## YDR109C (D-ribulokinase YDR109C), Saccharomyces cerevisiae [Q04585]

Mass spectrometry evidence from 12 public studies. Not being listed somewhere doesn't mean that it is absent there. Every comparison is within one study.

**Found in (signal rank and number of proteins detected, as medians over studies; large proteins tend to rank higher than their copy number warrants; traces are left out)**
• cultured cells — #2200 of 4100 (9 studies, middle half 1600 to 2700)

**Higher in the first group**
• tunicamycin (4 h) vs untreated [wild-type Saccharomyces cerevisiae cells grown in SCD medium]: 2.6× (n=4)
• tunicamycin (4 h) vs untreated, in rpn4 deletion cells [wild-type Saccharomyces cerevisiae cells grown in SCD medium]: quantified only in rpn4 tunicamycin 4 h (n=4)

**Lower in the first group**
• nitrogen limitation (C/N 30) vs carbon limitation [Saccharomyces cerevisiae chemostat cultures at dilution rate 0.2 per hour]: 1.4× (n=2)
• nitrogen limitation (C/N 50) vs carbon limitation [Saccharomyces cerevisiae chemostat cultures at dilution rate 0.2 per hour]: 1.7× (n=2)
• oleate vs glucose as carbon source [whole cells of Saccharomyces cerevisiae strain BY4741]: 2.3× (n=4)

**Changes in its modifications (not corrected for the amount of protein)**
• S579 phosphorylation (Q04585): nitrogen starvation vs exponential growth, wild type [Saccharomyces cerevisiae wild-type cells grown in synthetic dextrose complete medium]: 2.2× lower (n=6)